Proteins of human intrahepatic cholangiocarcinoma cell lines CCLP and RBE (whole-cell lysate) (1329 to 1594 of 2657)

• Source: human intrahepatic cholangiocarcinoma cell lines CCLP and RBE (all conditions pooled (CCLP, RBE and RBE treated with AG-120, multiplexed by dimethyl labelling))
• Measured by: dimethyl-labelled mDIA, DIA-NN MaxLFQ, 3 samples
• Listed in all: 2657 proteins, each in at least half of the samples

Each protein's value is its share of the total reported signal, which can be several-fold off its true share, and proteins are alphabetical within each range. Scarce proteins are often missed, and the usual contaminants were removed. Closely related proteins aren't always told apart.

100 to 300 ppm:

| gene | protein |
| --- | --- |
| ACADM | Medium-chain specific acyl-CoA dehydrogenase, mitochondrial |
| ACOT1 | Acyl-coenzyme A thioesterase 1 |
| ADAR | Double-stranded RNA-specific adenosine deaminase |
| AFDN | Afadin |
| AGK | Acylglycerol kinase, mitochondrial |
| AGRN | Agrin |
| AIP | AH receptor-interacting protein |
| ALDH16A1 | Aldehyde dehydrogenase family 16 member A1 |
| ALDH4A1 | Delta-1-pyrroline-5-carboxylate dehydrogenase, mitochondrial |
| ALG5 | Dolichyl-phosphate beta-glucosyltransferase |
| ARL2 | ADP-ribosylation factor-like protein 2 |
| ARMCX3 | Armadillo repeat-containing X-linked protein 3 |
| ATL3 | Atlastin-3 |
| ATP1B3 | Sodium/potassium-transporting ATPase subunit beta-3 |
| ATP6V0A1 | V-type proton ATPase 116 kDa subunit a 1 |
| ATP6V0D1 | V-type proton ATPase subunit d 1 |
| ATXN2 | Ataxin-2 |
| ATXN2L | Ataxin-2-like protein |
| B2M | Beta-2-microglobulin |
| BCAS2 | Pre-mRNA-splicing factor SPF27 |
| BCKDHA | 2-oxoisovalerate dehydrogenase subunit alpha, mitochondrial |
| BMS1 | Ribosome biogenesis protein BMS1 homolog |
| BRD4 | Bromodomain-containing protein 4 |
| BTF3 | Transcription factor BTF3 |
| BYSL | Bystin |
| C12orf57 | Protein C10 |
| C8orf33 | UPF0488 protein C8orf33 |
| CBFB | Core-binding factor subunit beta |
| CCDC124 | Coiled-coil domain-containing protein 124 |
| CCDC86 | Coiled-coil domain-containing protein 86 |
| CD109 | CD109 antigen |
| CD2AP | CD2-associated protein |
| CDC5L | Cell division cycle 5-like protein |
| CDH2 | Cadherin-2 |
| CDK9 | Cyclin-dependent kinase 9 |
| CHCHD2P9/CHCHD2 | Putative coiled-coil-helix-coiled-coil-helix domain-containing protein CHCHD2P9, mitochondrial |
| CHLSN | Protein cholesin |
| CHMP1A | Charged multivesicular body protein 1a |
| CHTOP | Chromatin target of PRMT1 protein |
| CIRBP | Cold-inducible RNA-binding protein |
| CLASP1 | CLIP-associating protein 1 |
| CLMN | Calmin |
| CLPP | ATP-dependent Clp protease proteolytic subunit, mitochondrial |
| CLPX | ATP-dependent clpX-like chaperone, mitochondrial |
| CNN3 | Calponin-3 |
| CNPY3 | Protein canopy homolog 3 |
| COLGALT1 | Procollagen galactosyltransferase 1 |
| COPS3 | COP9 signalosome complex subunit 3 |
| CORO1A | Coronin-1A |
| COX6C | Cytochrome c oxidase subunit 6C |
| CPSF1 | Cleavage and polyadenylation specificity factor subunit 1 |
| CPSF2 | Cleavage and polyadenylation specificity factor subunit 2 |
| CPT2 | Carnitine O-palmitoyltransferase 2, mitochondrial |
| CSRP2 | Cysteine and glycine-rich protein 2 |
| CTSC | Dipeptidyl peptidase 1 |
| CUL1 | Cullin-1 |
| CYFIP1 | Cytoplasmic FMR1-interacting protein 1 |
| DCTPP1 | dCTP pyrophosphatase 1 |
| DDRGK1 | DDRGK domain-containing protein 1 |
| DDX24 | ATP-dependent RNA helicase DDX24 |
| DDX27 | Probable ATP-dependent RNA helicase DDX27 |
| DDX42 | ATP-dependent RNA helicase DDX42 |
| DDX52 | Probable ATP-dependent RNA helicase DDX52 |
| DDX56 | Probable ATP-dependent RNA helicase DDX56 |
| DDX6 | Probable ATP-dependent RNA helicase DDX6 |
| DIS3 | Exosome complex exonuclease RRP44 |
| DNAJC10 | DnaJ homolog subfamily C member 10 |
| DNAJC8 | DnaJ homolog subfamily C member 8 |
| DNMT1 | DNA (cytosine-5)-methyltransferase 1 |
| DPY30 | Protein dpy-30 homolog |
| DRG1 | Developmentally-regulated GTP-binding protein 1 |
| DUT | Deoxyuridine 5'-triphosphate nucleotidohydrolase, mitochondrial |
| ECI1 | Enoyl-CoA delta isomerase 1, mitochondrial |
| EEA1 | Early endosome antigen 1 |
| EEF1E1 | Eukaryotic translation elongation factor 1 epsilon-1 |
| EMC1 | ER membrane protein complex subunit 1 |
| ENAH | Protein enabled homolog |
| ENDOD1 | Endonuclease domain-containing 1 protein |
| ERAP1 | Endoplasmic reticulum aminopeptidase 1 |
| FAH | Fumarylacetoacetase |
| FARP1 | FERM, ARHGEF and pleckstrin domain-containing protein 1 |
| FKBP5 | Peptidyl-prolyl cis-trans isomerase FKBP5 |
| FKBP8 | Peptidyl-prolyl cis-trans isomerase FKBP8 |
| FLOT2 | Flotillin-2 |
| FTSJ3 | pre-rRNA 2'-O-ribose RNA methyltransferase FTSJ3 |
| GALK1 | Galactokinase |
| GATAD2B | Transcriptional repressor p66-beta |
| GBF1 | Golgi-specific brefeldin A-resistance guanine nucleotide exchange factor 1 |
| GLDC | Glycine dehydrogenase (decarboxylating), mitochondrial |
| GLIPR2 | Golgi-associated plant pathogenesis-related protein 1 |
| GLRX5 | Glutaredoxin-related protein 5, mitochondrial |
| GNPDA1 | Glucosamine-6-phosphate deaminase 1 |
| GOLIM4 | Golgi integral membrane protein 4 |
| GRWD1 | Glutamate-rich WD repeat-containing protein 1 |
| GYG1 | Glycogenin-1 |
| HCCS | Holocytochrome c-type synthase |
| HEXA | Beta-hexosaminidase subunit alpha |
| HEXIM1 | Protein HEXIM1 |
| HMGN1 | Non-histone chromosomal protein HMG-14 |
| HMOX1 | Heme oxygenase 1 |
| HMOX2 | Heme oxygenase 2 |
| HSPA14 | Heat shock 70 kDa protein 14 |
| IDE | Insulin-degrading enzyme |
| IDH3A | Isocitrate dehydrogenase [NAD] subunit alpha, mitochondrial |
| IFI16 | Gamma-interferon-inducible protein 16 |
| IGF2R | Cation-independent mannose-6-phosphate receptor |
| IPO4 | Importin-4 |
| ISY1 | Pre-mRNA-splicing factor ISY1 homolog |
| ISYNA1 | Inositol-3-phosphate synthase 1 |
| ITGA6 | Integrin alpha-6 |
| ITGB5 | Integrin beta-5 |
| ITPA | Inosine triphosphate pyrophosphatase |
| ITPR3 | Inositol 1,4,5-trisphosphate-gated calcium channel ITPR3 |
| IWS1 | Protein IWS1 homolog |
| KPNA4 | Importin subunit alpha-3 |
| LANCL1 | Glutathione S-transferase LANCL1 |
| LARP4 | La-related protein 4 |
| LRRC47 | Leucine-rich repeat-containing protein 47 |
| MACROH2A2 | Core histone macro-H2A.2 |
| MAP2K3 | Dual specificity mitogen-activated protein kinase kinase 3 |
| MAPK1 | Mitogen-activated protein kinase 1 |
| MAPRE3 | Microtubule-associated protein RP/EB family member 3 |
| MAT2B | Methionine adenosyltransferase 2 subunit beta |
| MBOAT7 | Membrane-bound acylglycerophosphatidylinositol O-acyltransferase MBOAT7 |
| MCCC2 | Methylcrotonoyl-CoA carboxylase beta chain, mitochondrial |
| ME1 | NADP-dependent malic enzyme |
| MIA3 | Transport and Golgi organization protein 1 homolog |
| MLF2 | Myeloid leukemia factor 2 |
| MOGS | Mannosyl-oligosaccharide glucosidase |
| MRC2 | C-type mannose receptor 2 |
| MRPL2 | Large ribosomal subunit protein uL2m |
| MRPL49 | Large ribosomal subunit protein mL49 |
| MRPL53 | Large ribosomal subunit protein mL53 |
| MRPS18B | Small ribosomal subunit protein mS40 |
| MSH2 | DNA mismatch repair protein Msh2 |
| MTHFD1L | Monofunctional C1-tetrahydrofolate synthase, mitochondrial |
| MYLK | Myosin light chain kinase, smooth muscle |
| MYO1B | Unconventional myosin-Ib |
| NADSYN1 | Glutamine-dependent NAD(+) synthetase |
| NAXE | NAD(P)H-hydrate epimerase |
| NCAPD2 | Condensin complex subunit 1 |
| NCAPH | Condensin complex subunit 2 |
| NCBP1 | Nuclear cap-binding protein subunit 1 |
| NDRG3 | Protein NDRG3 |
| NDUFA5 | NADH dehydrogenase [ubiquinone] 1 alpha subcomplex subunit 5 |
| NDUFA9 | NADH dehydrogenase [ubiquinone] 1 alpha subcomplex subunit 9, mitochondrial |
| NDUFB3 | NADH dehydrogenase [ubiquinone] 1 beta subcomplex subunit 3 |
| NECTIN2 | Nectin-2 |
| NEDD8 | Ubiquitin-like protein NEDD8 |
| NELFB | Negative elongation factor B |
| NES | Nestin |
| NIBAN1 | Protein Niban 1 |
| NIFK | MKI67 FHA domain-interacting nucleolar phosphoprotein |
| NIPSNAP2 | Protein NipSnap homolog 2 |
| NMT1 | Glycylpeptide N-tetradecanoyltransferase 1 |
| NNMT | Nicotinamide N-methyltransferase |
| NOMO1 | BOS complex subunit NOMO1 |
| NSUN2 | RNA cytosine C(5)-methyltransferase NSUN2 |
| NUDCD1 | NudC domain-containing protein 1 |
| NUP155 | Nuclear pore complex protein Nup155 |
| NUP214 | Nuclear pore complex protein Nup214 |
| NUP93 | Nuclear pore complex protein Nup93 |
| NUP98 | Nuclear pore complex protein Nup98-Nup96 |
| OGT | UDP-N-acetylglucosamine--peptide N-acetylglucosaminyltransferase 110 kDa subunit |
| OPA1 | Dynamin-like GTPase OPA1, mitochondrial |
| OSBP | Oxysterol-binding protein 1 |
| P3H1 | Prolyl 3-hydroxylase 1 |
| PABPC4 | Polyadenylate-binding protein 4 |
| PACSIN3 | Protein kinase C and casein kinase substrate in neurons protein 3 |
| PARD3 | Partitioning defective 3 homolog |
| PARVA | Alpha-parvin |
| PAXX | Protein PAXX |
| PCK2 | Phosphoenolpyruvate carboxykinase [GTP], mitochondrial |
| PCMT1 | Protein-L-isoaspartate(D-aspartate) O-methyltransferase |
| PDCD10 | Programmed cell death protein 10 |
| PDE12 | 2',5'-phosphodiesterase 12 |
| PES1 | Pescadillo homolog |
| PEX11B | Peroxisomal membrane protein 11B |
| PFDN4 | Prefoldin subunit 4 |
| PLS1 | Plastin-1 |
| PLXNB2 | Plexin-B2 |
| PNN | Pinin |
| PPAT | Amidophosphoribosyltransferase |
| PPIH | Peptidyl-prolyl cis-trans isomerase H |
| PPIL1 | Peptidyl-prolyl cis-trans isomerase-like 1 |
| PPP1R12A | Protein phosphatase 1 regulatory subunit 12A |
| PPP1R7 | Protein phosphatase 1 regulatory subunit 7 |
| PRAF2 | PRA1 family protein 2 |
| PRKAR2A | cAMP-dependent protein kinase type II-alpha regulatory subunit |
| PRPF3 | U4/U6 small nuclear ribonucleoprotein Prp3 |
| PRPF4 | U4/U6 small nuclear ribonucleoprotein Prp4 |
| PRPF40A | Pre-mRNA-processing factor 40 homolog A |
| PSIP1 | PC4 and SFRS1-interacting protein |
| PSMB3 | Proteasome subunit beta type-3 |
| PSMC3 | 26S proteasome regulatory subunit 6A |
| PSMD7 | 26S proteasome non-ATPase regulatory subunit 7 |
| PSMD9 | 26S proteasome non-ATPase regulatory subunit 9 |
| PTPN1 | Tyrosine-protein phosphatase non-receptor type 1 |
| PUS7 | Pseudouridylate synthase 7 homolog |
| PYCR3 | Pyrroline-5-carboxylate reductase 3 |
| QDPR | Dihydropteridine reductase |
| QTRT1 | Queuine tRNA-ribosyltransferase catalytic subunit 1 |
| RAE1 | mRNA export factor RAE1 |
| RBM28 | RNA-binding protein 28 |
| RBM8A | RNA-binding protein 8A |
| RCC1 | Regulator of chromosome condensation |
| RHEB | GTP-binding protein Rheb |
| RMDN1 | Regulator of microtubule dynamics protein 1 |
| RNPEP | Aminopeptidase B |
| RPF2 | Ribosome production factor 2 homolog |
| RRM1 | Ribonucleoside-diphosphate reductase large subunit |
| RRP1B | Ribosomal RNA processing protein 1 homolog B |
| RTF1 | RNA polymerase-associated protein RTF1 homolog |
| RTRAF | RNA transcription, translation and transport factor protein |
| SACS | Sacsin |
| SART1 | U4/U6.U5 tri-snRNP-associated protein 1 |
| SDF4 | 45 kDa calcium-binding protein |
| SDHB | Succinate dehydrogenase [ubiquinone] iron-sulfur subunit, mitochondrial |
| SEC11A | Signal peptidase complex catalytic subunit SEC11A |
| SEC16A | Protein transport protein Sec16A |
| SEC61A1 | Protein transport protein Sec61 subunit alpha isoform 1 |
| SEPTIN11 | Septin-11 |
| SF1 | Splicing factor 1 |
| SGPL1 | Sphingosine-1-phosphate lyase 1 |
| SH3GLB1 | Endophilin-B1 |
| SLC25A22 | Mitochondrial glutamate carrier 1 |
| SLC3A2 | Amino acid transporter heavy chain SLC3A2 |
| SMARCC2 | SWI/SNF complex subunit SMARCC2 |
| SMC4 | Structural maintenance of chromosomes protein 4 |
| SNRPGP15/SNRPG | Putative small nuclear ribonucleoprotein G-like protein 15 |
| SNW1 | SNW domain-containing protein 1 |
| SNX1 | Sorting nexin-1 |
| SNX27 | Sorting nexin-27 |
| SRXN1 | Sulfiredoxin-1 |
| STT3B | Dolichyl-diphosphooligosaccharide--protein glycosyltransferase subunit STT3B |
| SUGP2 | SURP and G-patch domain-containing protein 2 |
| SURF1 | Surfeit locus protein 1 |
| SURF4 | Surfeit locus protein 4 |
| TAF15 | TATA-binding protein-associated factor 2N |
| TBL3 | Transducin beta-like protein 3 |
| TGFB2 | Transforming growth factor beta-2 proprotein |
| TIAL1 | Nucleolysin TIAR |
| TIMM44 | Mitochondrial import inner membrane translocase subunit TIM44 |
| TIPRL | TIP41-like protein |
| TM9SF3 | Transmembrane 9 superfamily member 3 |
| TMEM11 | Transmembrane protein 11, mitochondrial |
| TNKS1BP1 | 182 kDa tankyrase-1-binding protein |
| TNPO3 | Transportin-3 |
| TOP2A | DNA topoisomerase 2-alpha |
| TPD52 | Tumor protein D52 |
| TRIP10 | Cdc42-interacting protein 4 |
| TSFM | Elongation factor Ts, mitochondrial |
| TTC1 | Tetratricopeptide repeat protein 1 |
| TWF1 | Twinfilin-1 |
| TXLNA | Alpha-taxilin |
| UBA3 | NEDD8-activating enzyme E1 catalytic subunit |
| UBE2E1 | Ubiquitin-conjugating enzyme E2 E1 |
| UTP20 | Small subunit processome component 20 homolog |
| VASP | Vasodilator-stimulated phosphoprotein |
| VTA1 | Vacuolar protein sorting-associated protein VTA1 homolog |
| WDR18 | WD repeat-containing protein 18 |
| WDR43 | WD repeat-containing protein 43 |
| WNT16 | Protein Wnt-16 |
| XPO5 | Exportin-5 |
| YTHDF3 | YTH domain-containing family protein 3 |
| ZC3HAV1 | Zinc finger CCCH-type antiviral protein 1 |